**Protein content of human aqueous humor from cataract patients without retinopathy [1-349 of 698]**

Aqueous humor, the clear fluid filling the front chamber of the eye, was drawn by needle puncture at the start of cataract surgery from patients whose retina was normal. These eyes served as the reference group in a study of neovascular age-related macular degeneration, a disease treated with injections of drugs that block vascular endothelial growth factor (VEGF). Aqueous humor is derived largely from blood plasma filtered across the ciliary body, with additional proteins secreted by tissues of the eye.

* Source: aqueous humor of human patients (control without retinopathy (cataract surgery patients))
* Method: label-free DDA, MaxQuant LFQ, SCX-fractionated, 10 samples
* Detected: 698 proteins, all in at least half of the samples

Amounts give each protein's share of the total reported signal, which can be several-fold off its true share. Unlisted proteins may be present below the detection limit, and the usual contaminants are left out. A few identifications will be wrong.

Gene	Description	Share (ppm)
ALB	Albumin	610000
TF	Serotransferrin	120000
IGHG1	Immunoglobulin heavy constant gamma 1	34000
SERPINA1	Alpha-1-antitrypsin	27000
TTR	Transthyretin	16000
SERPINF1	Pigment epithelium-derived factor	14000
APOA1	Apolipoprotein A-I	12000
IGKC	Immunoglobulin kappa constant	12000
PTGDS	Prostaglandin-H2 D-isomerase	9600
HPX	Hemopexin	9500
GC	Vitamin D-binding protein	6100
ORM1	Alpha-1-acid glycoprotein 1	5900
C3	Complement C3	5800
IGLC3/IGLC2	Immunoglobulin lambda constant 3	5600
IGHG2	Immunoglobulin heavy constant gamma 2	5400
CP	Ceruloplasmin	4600
CLU	Clusterin	3300
C4B	Complement C4-B	3200
RBP3	Retinol-binding protein 3	3200
A2M	Alpha-2-macroglobulin	3200
SERPINA3	Alpha-1-antichymotrypsin	3000
CST3	Cystatin-C	2600
ORM2	Alpha-1-acid glycoprotein 2	2300
A1BG	Alpha-1B-glycoprotein	2200
APOA2	Apolipoprotein A-II	2100
SERPINC1	Antithrombin-III	2100
AZGP1	Zinc-alpha-2-glycoprotein	1900
SERPING1	Plasma protease C1 inhibitor	1900
CFB	Complement factor B	1700
APOA4	Apolipoprotein A-IV	1700
AHSG	Alpha-2-HS-glycoprotein	1700
IGHA1	Immunoglobulin heavy constant alpha 1	1600
HP	Haptoglobin	1600
GPX3	Glutathione peroxidase 3	1500
GSN	Gelsolin	1500
B2M	Beta-2-microglobulin	1400
CLSTN1	Calsyntenin-1	1300
APOH	Beta-2-glycoprotein 1	1300
AGT	Angiotensinogen	1100
APOE	Apolipoprotein E	1100
ENPP2	Autotaxin	1000
EFEMP1	EGF-containing fibulin-like extracellular matrix protein 1	950
CTSD	Cathepsin D	820
KNG1	Kininogen-1	750
PLG	Plasminogen	680
IGHG3	Immunoglobulin heavy constant gamma 3	670
HRG	Histidine-rich glycoprotein	650
AFM	Afamin	650
RNASE1	Ribonuclease pancreatic	640
APOD	Apolipoprotein D	610
DKK3	Dickkopf-related protein 3	610
NPC2	NPC intracellular cholesterol transporter 2	560
OPTC	Opticin	530
SPP1	Osteopontin	520
CFI	Complement factor I	510
IGKV2-29/IGKV2D-29	Immunoglobulin kappa variable 2-29	480
LRG1	Leucine-rich alpha-2-glycoprotein	470
CHI3L1	Chitinase-3-like protein 1	440
IGHG4	Immunoglobulin heavy constant gamma 4	440
IGHV3OR16-9	Immunoglobulin heavy variable 3/OR16-9 (non-functional)	430
TGFBI	Transforming growth factor-beta-induced protein ig-h3	410
IGKV3-20	Immunoglobulin kappa variable 3-20	410
CFH	Complement factor H	400
IGFBP7	Insulin-like growth factor-binding protein 7	390
RBP4	Retinol-binding protein 4	360
PSAP	Prosaposin	350
IGHV3-33	Immunoglobulin heavy variable 3-33	340
APLP2	Amyloid beta precursor like protein 2	340
CPE	Carboxypeptidase E	330
ENO1	Alpha-enolase	330
CLEC3B	Tetranectin	330
HBD	Hemoglobin subunit delta	310
SERPINA6	Corticosteroid-binding globulin	310
C9	Complement component C9	300
AMBP	Protein AMBP	300
IGKV1-33/IGKV1D-33	Immunoglobulin kappa variable 1-33	270
F2	Prothrombin	270
B4GAT1	Beta-1,4-glucuronyltransferase 1	270
SERPINF2	Alpha-2-antiplasmin	270
ITIH4	Inter-alpha-trypsin inhibitor heavy chain H4	270
LUM	Lumican	250
CPAMD8	C3 and PZP-like alpha-2-macroglobulin domain-containing protein 8	240
FCGBP	IgGFc-binding protein	230
IGFBP6	Insulin-like growth factor-binding protein 6	220
ACTG1	Actin, cytoplasmic 2	220
BTD	Biotinidase	220
ALDH3A1	Aldehyde dehydrogenase, dimeric NADP-preferring	220
IGLL5/IGLC1	Immunoglobulin lambda-like polypeptide 5	210
SERPINA4	Kallistatin	200
ITIH2	Inter-alpha-trypsin inhibitor heavy chain H2	200
CA1	Carbonic anhydrase 1	200
FBLN1	Fibulin-1	190
LYZ	Lysozyme C	190
HSPG2	Basement membrane-specific heparan sulfate proteoglycan core protein	180
IGKV3-15	Immunoglobulin kappa variable 3-15	180
SERPINA7	Thyroxine-binding globulin	170
SEMA7A	Semaphorin-7A	170
IGKV3-11/IGKV3D-11	Immunoglobulin kappa variable 3-11	160
CRTAC1	Cartilage acidic protein 1	160
MYOC	Myocilin	150
FAM3C	Protein FAM3C	140
A0A0J9YY99	Ig-like domain-containing protein	140
LGALS3BP	Galectin-3-binding protein	140
SPON1	Spondin-1	130
PGLYRP2	N-acetylmuramoyl-L-alanine amidase	130
WIF1	Wnt inhibitory factor 1	130
CFD	Complement factor D	130
FBN1	Fibrillin-1	130
TPP1	Tripeptidyl-peptidase 1	130
C1R	Complement C1r subcomponent	120
SERPIND1	Heparin cofactor 2	120
C1S	Complement C1s subcomponent	120
VTN	Vitronectin	120
IGLV3-9	Immunoglobulin lambda variable 3-9	110
ITIH1	Inter-alpha-trypsin inhibitor heavy chain H1	110
APLP1	Amyloid beta precursor like protein 1	110
FSTL1	Follistatin-related protein 1	110
SERPINI1	Neuroserpin	110
FGG	Fibrinogen gamma chain	110
SPARCL1	SPARC-like protein 1	100
FRZB	Secreted frizzled-related protein 3	100
C5	Complement C5	100
FGA	Fibrinogen alpha chain	100
CD14	Monocyte differentiation antigen CD14	99
CFHR1	Complement factor H-related protein 1	97
IGKV1-5	Immunoglobulin kappa variable 1-5	96
C7	Complement component C7	95
RS1	Retinoschisin	95
FGB	Fibrinogen beta chain	94
GAPDH	Glyceraldehyde-3-phosphate dehydrogenase	93
IGKV4-1	Immunoglobulin kappa variable 4-1	93
CDH2	Cadherin-2	92
TIMP1	Metalloproteinase inhibitor 1	89
F12	Coagulation factor XII	89
SERPINA5	Plasma serine protease inhibitor	88
IGHV4-38-2	Immunoglobulin heavy variable 4-38-2	87
CRYGS	Gamma-crystallin S	86
APP	Amyloid-beta precursor protein	85
TPI1	Triosephosphate isomerase	83
IMPG1	Interphotoreceptor matrix proteoglycan 1	82
ITM2B	Integral membrane protein 2B	81
FN1	Fibronectin	81
SOD3	Extracellular superoxide dismutase [Cu-Zn]	79
IGHV3OR16-12	Immunoglobulin heavy variable 3/OR16-12 (non-functional)	76
NRCAM	Neuronal cell adhesion molecule	73
C8A	Complement component C8 alpha chain	73
SOD1	Superoxide dismutase [Cu-Zn]	72
ITIH5	Inter-alpha-trypsin inhibitor heavy chain H5	72
CUTA	Protein CutA	68
GSTP1	Glutathione S-transferase P	67
ANG	Angiogenin	66
IGHM	Immunoglobulin heavy constant mu	66
PKM	Pyruvate kinase PKM	64
LTBP2	Latent-transforming growth factor beta-binding protein 2	64
ECM1	Extracellular matrix protein 1	62
COL18A1	Collagen alpha-1(XVIII) chain	62
PON1	Serum paraoxonase/arylesterase 1	61
IGHV3-72	Immunoglobulin heavy variable 3-72	61
PRELP	Prolargin	59
RARRES2	Retinoic acid receptor responder protein 2	59
IGHV1-69D	Immunoglobulin heavy variable 1-69D	57
PEBP4	Phosphatidylethanolamine-binding protein 4	57
PRDX1	Peroxiredoxin-1	57
ALDH1A1	Aldehyde dehydrogenase 1A1	56
MAPT	Microtubule-associated protein tau	56
ASAH1	Acid ceramidase	54
IGHV1-2	Immunoglobulin heavy variable 1-2	54
IMPG2	Interphotoreceptor matrix proteoglycan 2	53
IGHV6-1	Immunoglobulin heavy variable 6-1	53
PCOLCE	Procollagen C-endopeptidase enhancer 1	53
C6	Complement component C6	52
IGFALS	Insulin-like growth factor-binding protein complex acid labile subunit	52
PROS1	Vitamin K-dependent protein S	51
PEBP1	Phosphatidylethanolamine-binding protein 1	50
C8B	Complement component C8 beta chain	49
IGHV5-51	Immunoglobulin heavy variable 5-51	49
IGHA2	Immunoglobulin heavy constant alpha 2 (A2m marker)	49
COL9A2	Collagen alpha-2(IX) chain	48
MFAP4	Microfibril-associated glycoprotein 4	48
CPB2	Carboxypeptidase B2	48
SPOCK1	Testican-1	48
NUCB1	Nucleobindin-1	48
IGKV2-24/IGKV2D-24	Immunoglobulin kappa variable 2-24	47
TIMP2	Metalloproteinase inhibitor 2	47
LCN2	Neutrophil gelatinase-associated lipocalin	47
CD59	CD59 glycoprotein	45
IGLV3-19	Immunoglobulin lambda variable 3-19	44
SCG5	Neuroendocrine protein 7B2	44
IGLV1-51	Immunoglobulin lambda variable 1-51	43
DSP	Desmoplakin	43
FSTL5	Follistatin-related protein 5	43
MMP2	72 kDa type IV collagenase	42
AGRN	Agrin	42
ABI3BP	Target of Nesh-SH3	41
IGHV3-43D/IGHV3-9	Immunoglobulin heavy variable 3-43D	41
F5	Coagulation factor V	41
VASN	Vasorin	41
IGLV1-47	Immunoglobulin lambda variable 1-47	40
CFHR2	Complement factor H-related protein 2	40
CTSL	Procathepsin L	40
QPCT	Glutaminyl-peptide cyclotransferase	39
IGKV1-27	Immunoglobulin kappa variable 1-27	39
PRDX2	Peroxiredoxin-2	39
SPARC	SPARC	38
TKT	Transketolase	38
GNS	N-acetylglucosamine-6-sulfatase	38
TMSB4X	Thymosin beta-4	38
APOC3	Apolipoprotein C-III	38
CA2	Carbonic anhydrase 2	37
OAF	Out at first protein homolog	37
QSOX1	Sulfhydryl oxidase 1	36
DCN	Decorin	36
PPIA	Peptidyl-prolyl cis-trans isomerase A	36
GM2A	Ganglioside GM2 activator	35
DAG1	Dystroglycan 1	35
IGFBP2	Insulin-like growth factor-binding protein 2	35
CADM1	Cell adhesion molecule 1	35
LDHA	L-lactate dehydrogenase A chain	34
HEXB	Beta-hexosaminidase subunit beta	34
NRXN3	Neurexin-3	34
IGFBP4	Insulin-like growth factor-binding protein 4	33
FABP5	Fatty acid-binding protein 5	33
CNDP1	Beta-Ala-His dipeptidase	33
SPOCK2	Testican-2	33
CRYBB2	Beta-crystallin B2	32
COL6A1	Collagen alpha-1(VI) chain	32
ATP6AP1	V-type proton ATPase subunit S1	32
IGLV3-25	Immunoglobulin lambda variable 3-25	32
NCAM1	Neural cell adhesion molecule 1	31
KLKB1	Plasma kallikrein	31
C8G	Complement component C8 gamma chain	31
SPINK4	Serine protease inhibitor Kazal-type 4	31
LMAN2	Vesicular integral-membrane protein VIP36	30
SAA4	Serum amyloid A-4 protein	30
CNTN1	Contactin-1	30
LSAMP	Limbic system-associated membrane protein	29
IGHV3-49	Immunoglobulin heavy variable 3-49	29
YWHAZ	14-3-3 protein zeta/delta	29
CTSZ	Cathepsin Z	29
CTSB	Cathepsin B	29
PLXDC2	Plexin domain-containing protein 2	28
ATRN	Attractin	28
NTM	Neurotrimin	27
APOC1	Apolipoprotein C-I	27
COL9A1	Collagen alpha-1(IX) chain	26
CHGB	Secretogranin-1	26
PCSK1N	ProSAAS	26
S100A6	Protein S100-A6	25
S100A9	Protein S100-A9	25
RELN	Reelin	24
CPQ	Carboxypeptidase Q	24
GAS6	Growth arrest-specific protein 6	23
DPP7	Dipeptidyl peptidase 2	23
ISLR	Immunoglobulin superfamily containing leucine-rich repeat protein	23
KIF4A/KIF4B	Chromosome-associated kinesin KIF4A	22
TXN	Thioredoxin	22
LRP2	Low-density lipoprotein receptor-related protein 2	22
IDS	Iduronate 2-sulfatase	22
AGA	N(4)-(beta-N-acetylglucosaminyl)-L-asparaginase	22
SCG3	Secretogranin-3	22
PAPPA2	Pappalysin-2	22
APOM	Apolipoprotein M	22
CHGA	Chromogranin-A	21
CHRDL1	Chordin-like protein 1	21
KERA	Keratocan	21
GGH	Gamma-glutamyl hydrolase	21
CHL1	Neural cell adhesion molecule L1-like protein	20
COL9A3	Collagen alpha-3(IX) chain	20
NELL2	Protein kinase C-binding protein NELL2	20
SCG2	Secretogranin-2	20
RTBDN	Retbindin	20
PGAM1	Phosphoglycerate mutase 1	20
IGLV7-43	Immunoglobulin lambda variable 7-43	20
ALDOA	Fructose-bisphosphate aldolase A	19
C2	Complement C2	19
RNASET2	Ribonuclease T2	19
PIK3IP1	Phosphoinositide-3-kinase-interacting protein 1	19
SIAE	Sialate O-acetylesterase	19
IGHV1OR15-1	Immunoglobulin heavy variable 1/OR15-1 (non-functional)	19
IGLV3-10	Immunoglobulin lambda variable 3-10	19
SELENOP	Selenoprotein P	18
CAT	Catalase	18
ANXA2/ANXA2P2	Annexin A2	18
IGLV8-61	Immunoglobulin lambda variable 8-61	17
SHBG	Sex hormone-binding globulin	17
PTN	Pleiotrophin	17
SELENBP1	Methanethiol oxidase	17
NBL1	Neuroblastoma suppressor of tumorigenicity 1	17
LAMP2	Lysosome-associated membrane glycoprotein 2	17
PGK1	Phosphoglycerate kinase 1	16
HEXA	Beta-hexosaminidase subunit alpha	16
A0A0G2JRQ6	Ig-like domain-containing protein	16
CRYGD	Gamma-crystallin D	16
CTBS	Di-N-acetylchitobiase	16
S100A4	Protein S100-A4	15
IGHV3-15	Immunoglobulin heavy variable 3-15	15
HSPA1B/HSPA1A	Heat shock 70 kDa protein 1B	15
CADM2	Cell adhesion molecule 2	15
JUP	Junction plakoglobin	14
CALR	Calreticulin	14
FGFBP2	Fibroblast growth factor-binding protein 2	14
PFN1	Profilin-1	14
HSPB1	Heat shock protein beta-1	14
CREG1	Protein CREG1	14
SLPI	Antileukoproteinase	13
GPI	Glucose-6-phosphate isomerase	13
APCS	Serum amyloid P-component	12
PTPRZ1	Receptor-type tyrosine-protein phosphatase zeta	12
CDHR1	Cadherin-related family member 1	12
NAGA	Alpha-N-acetylgalactosaminidase	12
PRNP	Major prion protein	12
TGFB2	Transforming growth factor beta-2 proprotein	11
C1QB	Complement C1q subcomponent subunit B	11
IGHV3OR15-7	Immunoglobulin heavy variable 3/OR15-7 (pseudogene)	11
IGF2	Insulin-like growth factor 2	11
IGKV2-40/IGKV2D-40	Immunoglobulin kappa variable 2-40	11
TMEM198	Transmembrane protein 198	11
MDH1	Malate dehydrogenase, cytoplasmic	11
THBS4	Thrombospondin-4	11
SEMA4B	Semaphorin-4B	11
C1QC	Complement C1q subcomponent subunit C	11
BLVRB	Flavin reductase (NADPH)	11
NEGR1	Neuronal growth regulator 1	10
LDHB	L-lactate dehydrogenase B chain	10
CD44	CD44 antigen	10
RNASE4	Ribonuclease 4	10
ITIH3	Inter-alpha-trypsin inhibitor heavy chain H3	10
PLTP	Phospholipid transfer protein	9.9
H2AC14/H2AC12/H2AJ/…	Histone H2A type 1-J	9.7
TYRP1	5,6-dihydroxyindole-2-carboxylic acid oxidase	9.4
VGF	Neurosecretory protein VGF	9.3
IGLV6-57	Immunoglobulin lambda variable 6-57	9.2
CLN5	Bis(monoacylglycero)phosphate synthase CLN5	9.2
MAN1A1	Mannosyl-oligosaccharide 1,2-alpha-mannosidase IA	9.1
LECT2	Leukocyte cell-derived chemotaxin-2	9
PLBD2	Putative phospholipase B-like 2	9
SEZ6	Seizure protein 6 homolog	9
COL6A3	Collagen alpha-3(VI) chain	8.8
APOC2	Apolipoprotein C-II	8.8
PARK7	Parkinson disease protein 7	8.7
DEFA1/DEFA3	Neutrophil defensin 1	8.4
S100A11	Protein S100-A11	8.3
SCUBE1	Signal peptide, CUB and EGF-like domain-containing protein 1	8.3
PCNT	Pericentrin	8.3
IGFBP5	Insulin-like growth factor-binding protein 5	8.3
DSC2	Desmocollin-2	8.3
IGKV2-30	Immunoglobulin kappa variable 2-30	8.2
ANGPTL7	Angiopoietin-related protein 7	8.2
EFEMP2	EGF-containing fibulin-like extracellular matrix protein 2	8.1

Plasma-derived proteins such as albumin, transferrin, immunoglobulins and alpha-1-antitrypsin lead the list. Proteins typical of ocular fluids also rank high, including transthyretin, pigment epithelium-derived factor, prostaglandin-H2 D-isomerase, cystatin C and retinol-binding protein 3. Values are each protein's share of the total protein signal in the sample, not absolute amounts.